MATR3 Matrin-3 in Homo sapiens (entries 1 to 268 of 1340)

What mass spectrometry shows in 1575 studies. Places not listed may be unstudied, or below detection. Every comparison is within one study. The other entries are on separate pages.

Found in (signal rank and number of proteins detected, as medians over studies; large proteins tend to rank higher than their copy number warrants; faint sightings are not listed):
D283 Med cells  rank 22 of 9600 (1 study)
NCI-H660 cells  rank 27 of 9500 (1 study)
iPSC-derived neural cells  rank 30 of 8300 (1 study)
CHME3 cells  rank 25 of 3800 (1 study)
cortical plate  rank 25 of 2600 (1 study)
HEK293T cells (Homo sapiens with Severe acute respiratory syndrome coronavirus 2)  rank 42 of 5200 (1 study)
acute myeloid leukemia cells  rank 53 of 4300 (1 study)
embryoid bodies  rank 69 of 7200 (1 study)
medulloblastoma  rank 72 of 7700 (2 studies, 70 to 75)
OMM2.3 cells  rank 48 of 3300 (1 study)
293T cells (Homo sapiens with Severe acute respiratory syndrome coronavirus 2)  rank 74 of 7600 (1 study)
TIG-3 cells  rank 72 of 6700 (1 study)
iPSC-derived cardiac cells  rank 74 of 6800 (1 study)
medulloblastoma tumor  rank 83 of 8300 (1 study)
1411H cells  rank 45 of 2100 (1 study)
SCaBER cells  rank 74 of 5400 (1 study)
KYSE-270 cells  rank 92 of 8300 (1 study)
KM12L4a cells  rank 76 of 5600 (1 study)
SK-N-BE(2) cells (Homo sapiens with Human alphaherpesvirus 3)  rank 76 of 5600 (1 study)
NALM-6 cells  rank 93 of 8100 (1 study)
RC-K8 cells  rank 92 of 7800 (1 study)
pluripotent stem cell-derived neurons  rank 67 of 4100 (1 study)
SK-N-SH cells  rank 61 of 3300 (1 study)
iPSC-derived retinal pigment epithelium  rank 93 of 7600 (1 study)
iPSC-derived podocytes  rank 63 of 3400 (1 study)
proximal tubular epithelial cells  rank 87 of 6400 (1 study)
induced pluripotent stem cells  rank 94 of 7000 (20 studies, middle half 54 to 280)
diffuse intrinsic pontine glioma cells  rank 59 of 2600 (1 study)
KBM-7 cells  rank 100 of 7500 (1 study)
A549 cells (Homo sapiens with Human adenovirus C serotype 5)  rank 88 of 5600 (1 study)
SU.86.86 cells  rank 100 of 7900 (1 study)
embryonic stem cells  rank 100 of 7100 (6 studies, 28 to 400)
RH36 cells  rank 78 of 4300 (1 study)
hESC-derived organoids  rank 100 of 7200 (1 study)
Flp-In 293 cells  rank 110 of 7700 (1 study)
TT cells  rank 110 of 8100 (1 study)
JeKo-1 cells  rank 91 of 5500 (1 study)
neural stem cell spheroids  rank 63 of 2600 (1 study)
HEL92.1.7 cells  rank 96 of 5800 (1 study)
SU-DIPGXIII cells  rank 65 of 2600 (1 study)
neural progenitor cells  rank 81 of 4000 (6 studies, 62 to 160)
iPSC-derived neuronal cells  rank 110 of 7600 (1 study)
iPSC-derived neurons  rank 110 of 6600 (5 studies, 21 to 200)
Flp-In T-REx 293 cells  rank 120 of 8300 (1 study)
pancreatic neuroendocrine neoplasm  rank 110 of 7000 (1 study)
293T cells  rank 98 of 5400 (2 studies, 70 to 130)
SK-N-SH cells (Homo sapiens with Japanese encephalitis virus)  rank 76 of 3200 (1 study)
Huh7 cells (Homo sapiens with MERS coronavirus)  rank 110 of 6900 (1 study)
CD34+ hematopoietic stem/progenitor cells  rank 110 of 7000 (1 study)
HLE-B3 cells  rank 93 of 4600 (1 study)
osteosarcoma cells  rank 120 of 7100 (1 study)
iPS cells  rank 82 of 3400 (5 studies, 63 to 250)
astrocytes (Homo sapiens with Human immunodeficiency virus 1 with Severe acute respiratory syndrome coronavirus 2)  rank 110 of 5600 (1 study)
spleen  rank 81 of 3200 (1 study)
SCC13 cells  rank 95 of 4400 (1 study)
Huh7 cells (Homo sapiens with Severe acute respiratory syndrome coronavirus 2)  rank 110 of 5900 (2 studies, 81 to 140)
brainstem organoids  rank 80 of 3000 (1 study)
SK-N-SH cells (Homo sapiens with West Nile virus)  rank 83 of 3200 (1 study)
Huh7 cells (Homo sapiens with SARS coronavirus)  rank 120 of 6500 (1 study)
HSMM-C3 cells  rank 95 of 4100 (1 study)
telencephalic organoids  rank 110 of 5900 (1 study)
cortical organoids  rank 100 of 4800 (5 studies, 69 to 140)
HMC3 cells  rank 130 of 8100 (2 studies, 130 to 140)
WaGa cells (Homo sapiens with Merkel cell polyomavirus)  rank 97 of 4200 (1 study)
pancreatic cancer cells  rank 120 of 6300 (3 studies, 110 to 250)
GSC456 glioblastoma stem cells  rank 130 of 7000 (1 study)
A549-ACE2 cells  rank 120 of 5700 (3 studies, 110 to 270)
1321N1 cells  rank 160 of 11000 (1 study)
VM-Cub-1 cells  rank 75 of 2400 (1 study)
HBLAK cells  rank 76 of 2400 (1 study)
A549-ACE2 cells (Homo sapiens with Severe acute respiratory syndrome coronavirus 2)  rank 120 of 5700 (3 studies, 110 to 250)
peripheral blood leukemia cells  rank 120 of 5600 (3 studies, 94 to 130)
1BR3-hTERT cells  rank 140 of 7400 (1 study)
C-28/I2 cells  rank 98 of 3800 (1 study)
H9 embryonic stem cells  rank 110 of 4600 (1 study)
glioblastoma stem cells  rank 86 of 2900 (2 studies, 45 to 130)
ventricular zone  rank 81 of 2600 (1 study)
iPSC-derived cardioids  rank 110 of 4600 (1 study)
ACH-3P cells  rank 82 of 2600 (1 study)
naive pluripotent stem cells  rank 110 of 4300 (1 study)
CD34+ bone marrow cells  rank 100 of 4100 (1 study)
pericytes  rank 130 of 6500 (1 study)
OV231 cells  rank 140 of 7200 (1 study)
ERα-CALUX cells  rank 110 of 4700 (1 study)
GAMG cells  rank 140 of 7000 (2 studies, 110 to 170)
NCI-H929 cells  rank 150 of 8500 (1 study)
renal proximal tubular epithelial cells  rank 140 of 7500 (1 study)
BE(2)-C cells  rank 120 of 5400 (2 studies, 92 to 150)
LNCaP-abl cells  rank 72 of 1900 (1 study)
H4 cells  rank 120 of 5100 (1 study)
RS4;11 cells  rank 130 of 5800 (1 study)
neurons  rank 130 of 5800 (1 study)
PLB-985 cells  rank 130 of 5900 (1 study)
midbrain organoids  rank 110 of 4400 (2 studies, 92 to 130)
LNCaP cells  rank 120 of 5000 (8 studies, middle half 110 to 210)
RD cells (Homo sapiens with Enterovirus A71)  rank 86 of 2600 (1 study)
SH-SY5Y cells  rank 140 of 7100 (16 studies, middle half 100 to 190)
T-ALL cells  rank 120 of 4800 (2 studies, 74 to 160)
MD55A3 cells  rank 150 of 7700 (1 study)
renal proximal tubular epithelial cells (Homo sapiens with BK polyomavirus)  rank 150 of 7500 (1 study)
HK-2 cells (Homo sapiens with Severe acute respiratory syndrome coronavirus 2)  rank 110 of 4300 (1 study)
MDA-MB-435 cells  rank 78 of 2000 (1 study)
MAST109 cells  rank 160 of 8700 (1 study)
peripheral blood AML blasts  rank 130 of 5500 (1 study)
VL-17A cells  rank 140 of 6100 (1 study)
AC16 cells (Homo sapiens with Severe acute respiratory syndrome coronavirus 2)  rank 120 of 4400 (1 study)
cortical neurons  rank 81 of 2200 (1 study)
T-REx-293 cells  rank 150 of 7100 (2 studies, 80 to 210)
astrocytes (Homo sapiens with Severe acute respiratory syndrome coronavirus 2)  rank 130 of 5600 (1 study)
giant cell tumor of bone cells  rank 150 of 7000 (1 study)
glioma stem cells  rank 150 of 7000 (3 studies, 50 to 150)
A1847 cells  rank 120 of 4400 (1 study)
N/TERT-1 keratinocytes  rank 150 of 6900 (1 study)
SET-2 cells  rank 140 of 5900 (1 study)
SD-1 cells  rank 140 of 5700 (1 study)
SK-MEL-28 cells  rank 150 of 7000 (2 studies)
pericytes (Homo sapiens with Severe acute respiratory syndrome coronavirus 2)  rank 140 of 6500 (1 study)
Mast97 cells  rank 170 of 8700 (1 study)
pericytes (Homo sapiens with Human immunodeficiency virus 1 with Severe acute respiratory syndrome coronavirus 2)  rank 150 of 6500 (1 study)
kidney organoids  rank 110 of 3800 (2 studies, 100 to 120)
LS180 cells  rank 190 of 11000 (1 study)
PNT1A cells  rank 130 of 5300 (1 study)
IMR-32 cells  rank 100 of 3200 (1 study)
gastric cancer cell lines  rank 160 of 7500 (1 study)
NBL-S cells  rank 120 of 3900 (1 study)
SF188 cells  rank 97 of 2800 (1 study)
SW1710 cells  rank 93 of 2500 (1 study)
KG-1a cells  rank 140 of 6000 (1 study)
Ewing sarcoma cells  rank 160 of 7300 (1 study)
naive T cells  rank 140 of 5400 (1 study)
MO3.13 cells  rank 80 of 1800 (4 studies, 58 to 200)
luminal progenitor cells  rank 140 of 5800 (1 study)
SIG-M5 cells  rank 140 of 5800 (1 study)
OCI-AML5 cells  rank 140 of 5900 (1 study)
JJN-3 cells  rank 170 of 8400 (1 study)
UT-7 cells  rank 140 of 5900 (1 study)
Hs 578T cells  rank 140 of 5600 (2 studies, 130 to 160)
SUIT-2.028 cells  rank 80 of 1700 (1 study)
SK-N-SH cells (Homo sapiens with Severe acute respiratory syndrome coronavirus 2)  rank 130 of 4600 (1 study)
double-positive cells  rank 150 of 5800 (1 study)
HEK293 cells  rank 140 of 5400 (53 studies, middle half 100 to 270)
cancer cell lines  rank 160 of 6900 (2 studies, 120 to 210)
HFE cells  rank 79 of 1700 (1 study)
thymus  rank 110 of 3100 (1 study)
THP-1 cells (Homo sapiens with Semliki Forest virus)  rank 140 of 4900 (1 study)
Expi293F cells  rank 110 of 3400 (1 study)
urothelial cells  rank 170 of 7500 (1 study)
DKFZ-BT66 cells  rank 150 of 5700 (1 study)
AMO-1 cells  rank 120 of 3900 (2 studies, 50 to 190)
SKOV3-IP1 cells  rank 160 of 6300 (1 study)
RMG-1 cells  rank 99 of 2500 (1 study)
UM-UC-3 cells  rank 130 of 4100 (2 studies, 100 to 150)
stem cell-derived cerebral organoids  rank 150 of 5600 (1 study)
urothelial cells (Homo sapiens with BK polyomavirus)  rank 170 of 7500 (1 study)
Huh7 cells  rank 160 of 6500 (14 studies, middle half 99 to 240)
U1 cells (Homo sapiens with Human immunodeficiency virus 1)  rank 160 of 6400 (1 study)
umbilical cord blood  rank 93 of 2200 (1 study)
NB4 cells  rank 140 of 4900 (2 studies, 110 to 170)
DKFZ-BT40 cells  rank 150 of 5600 (1 study)
PeTa cells  rank 120 of 3700 (1 study)
urothelial tumoroids  rank 120 of 3800 (1 study)
22Rv1 cells  rank 140 of 5100 (9 studies, middle half 130 to 470)
BPH1 cells  rank 80 of 1600 (1 study)
SKM-1 cells  rank 160 of 6000 (1 study)
cultured breast cell line  rank 170 of 6900 (1 study)
iPSC-derived cardiomyocyte differentiation culture  rank 130 of 4400 (1 study)
A549 cells (Homo sapiens with Influenza B virus)  rank 150 of 5300 (1 study)
RKO cells  rank 150 of 5200 (9 studies, middle half 140 to 160)
Calu-3 cells  rank 180 of 7400 (2 studies, 67 to 290)
ML-2 cells  rank 160 of 5800 (1 study)
lentoid bodies  rank 190 of 8700 (1 study)
KCNR cells  rank 190 of 8700 (1 study)
LM3 cells  rank 150 of 5300 (1 study)
neural stem cells  rank 190 of 8400 (2 studies, 140 to 240)
MOLT-4 cells  rank 160 of 5600 (2 studies, 130 to 180)
memory T cells  rank 160 of 5500 (1 study)
COR-L24 cells  rank 190 of 8500 (1 study)
MKN cells  rank 100 of 2200 (1 study)
cerebral organoids  rank 160 of 5400 (9 studies, middle half 72 to 290)
brain organoids (Homo sapiens with Oropouche virus)  rank 160 of 5200 (1 study)
EOL-1 cells  rank 160 of 5900 (1 study)
ovarian clear cell carcinoma cells  rank 170 of 6100 (1 study)
HEK293 Flp-In cells  rank 200 of 8400 (1 study)
LNCaP AI cells  rank 180 of 6700 (1 study)
ME-1 cells  rank 160 of 5800 (1 study)
urothelial tumor cells  rank 130 of 3700 (1 study)
low-grade serous ovarian carcinoma cell lines  rank 160 of 5500 (1 study)
HAP1 cells  rank 180 of 7000 (12 studies, middle half 170 to 270)
Caco-2 cells (Homo sapiens with Severe acute respiratory syndrome coronavirus 2)  rank 160 of 5100 (4 studies, 130 to 170)
iPSC-derived endothelial cells  rank 180 of 6700 (1 study)
NLF cells  rank 130 of 3600 (1 study)
neuroblastoma cells  rank 110 of 2700 (2 studies, 100 to 120)
RD cells  rank 190 of 7700 (2 studies, 120 to 270)
2102Ep cells  rank 120 of 3200 (1 study)
kidney tubular epithelial cells  rank 210 of 9200 (1 study)
MEL202 R625G-DEG cells  rank 200 of 7900 (1 study)
Ishikawa cells  rank 170 of 5400 (2 studies, 94 to 240)
craniopharyngioma  rank 140 of 3600 (1 study)
stem cell-derived islets  rank 160 of 4700 (1 study)
NT2-D1 cells  rank 160 of 4800 (1 study)
iPSC-derived myoblasts  rank 170 of 5700 (1 study)
WPMY-1 cells  rank 130 of 3100 (1 study)
SW480 and SW620 cells  rank 140 of 3700 (1 study)
KG-1 cells  rank 180 of 6000 (1 study)
PL-21 cells  rank 180 of 5700 (1 study)
induced neurons  rank 180 of 5900 (5 studies, 90 to 270)
Panc 10.05 cells  rank 170 of 5500 (1 study)
A375R cells  rank 180 of 5600 (1 study)
HepAD38 cells  rank 160 of 4400 (1 study)
LGG275 astrocytoma cells  rank 170 of 5300 (1 study)
RPMI-8226 cells  rank 160 of 4900 (3 studies, 140 to 290)
BT-549 cells  rank 180 of 5900 (4 studies, 110 to 340)
NB1 cells  rank 220 of 8300 (2 studies, 170 to 260)
frontal lobe  rank 130 of 3000 (1 study)
peripheral blood mononuclear cells  rank 180 of 5900 (5 studies, 140 to 810)
NUGC cells  rank 110 of 2200 (1 study)
A549 cells (Homo sapiens with Influenza A virus)  rank 220 of 8600 (3 studies, 110 to 600)
fibroblasts (Homo sapiens with Human betaherpesvirus 5)  rank 200 of 6900 (1 study)
MM6 cells  rank 180 of 5900 (1 study)
KARPAS-45 cells  rank 140 of 3400 (1 study)
LS1034 cells  rank 220 of 7900 (1 study)
Kasumi-1 cells  rank 160 of 4500 (3 studies, 140 to 200)
Burkitt lymphoma tumor  rank 170 of 4900 (1 study)
MKL-1 cells (Homo sapiens with Merkel cell polyomavirus)  rank 160 of 3900 (1 study)
SW1990 cells  rank 210 of 7000 (1 study)
SW620 cells  rank 180 of 5000 (6 studies, 60 to 350)
Hep3B2.1-7 cells  rank 200 of 6600 (1 study)
A431/CCKBR cells  rank 150 of 3500 (1 study)
iPSC-derived astrocytes (Homo sapiens with JC polyomavirus)  rank 220 of 7600 (1 study)
CD4+ T cells  rank 180 of 5200 (4 studies, 73 to 230)
NCI-H1650 cells  rank 150 of 3300 (1 study)
A549 cells (Homo sapiens with Severe acute respiratory syndrome coronavirus 2)  rank 160 of 4100 (4 studies, 120 to 220)
cultured cancer cells  rank 230 of 8300 (1 study)
peripheral blood leukocytes  rank 160 of 4100 (1 study)
Huh7 xenograft tumor (Homo sapiens with Mus musculus)  rank 170 of 4400 (1 study)
SEM cells  rank 230 of 8100 (1 study)
lymphoblastoid cells  rank 150 of 3600 (2 studies)
Merkel cell carcinoma xenograft tumor (Homo sapiens with Mus musculus)  rank 260 of 11000 (1 study)
SK-MEL-239 cells  rank 180 of 4700 (1 study)
Jurkat cells  rank 200 of 5900 (18 studies, middle half 140 to 310)
cervical squamous cell carcinoma cells  rank 200 of 6300 (1 study)
SeAx cells  rank 150 of 3500 (1 study)
OCI-AML2 cells  rank 190 of 5200 (2 studies, 140 to 240)
ChiPS4 cells  rank 160 of 3900 (1 study)
retina  rank 160 of 4100 (2 studies, 140 to 180)
U2OS cells  rank 180 of 4800 (20 studies, middle half 120 to 270)
OCI-Ly1 cells  rank 230 of 7900 (1 study)
QBI-293 cells  rank 220 of 7000 (1 study)
U251 cells  rank 190 of 5400 (3 studies, 190 to 240)
CCRF-CEM cells  rank 160 of 3600 (1 study)
U937 cells  rank 190 of 5400 (6 studies, 110 to 340)
HD-MB03 cells  rank 170 of 4300 (2 studies, 140 to 210)
CHLA-266 cells  rank 140 of 2700 (1 study)
P12-ICHIKAWA cells  rank 150 of 3300 (1 study)
SUM159PT cells  rank 200 of 5600 (6 studies, 80 to 500)
Ewing sarcoma xenograft tumors (Homo sapiens with Mus musculus)  rank 200 of 5600 (1 study)
Mono-Mac-6 cells  rank 210 of 6000 (1 study)
skeletal muscle organoids  rank 81 of 920 (1 study)
A375 cells  rank 200 of 5800 (15 studies, middle half 150 to 270)
bladder cancer cell lines  rank 190 of 4900 (1 study)
OVCAR-8 cells  rank 210 of 6000 (3 studies, 200 to 300)
OVCAR-3 cells  rank 230 of 7300 (3 studies, 180 to 370)
hippocampal graft (Homo sapiens with Mus musculus)  rank 240 of 7600 (1 study)
stem cell-derived cardiomyocyte aggregates  rank 170 of 4000 (1 study)
MDA-MB-468 cells  rank 200 of 5600 (5 studies, 88 to 290)
PSN1 cells  rank 260 of 8900 (1 study)
MEG-01 cells  rank 230 of 7300 (2 studies, 140 to 320)
Calu-3 cells (Homo sapiens with Severe acute respiratory syndrome coronavirus 2)  rank 240 of 7400 (4 studies, 110 to 300)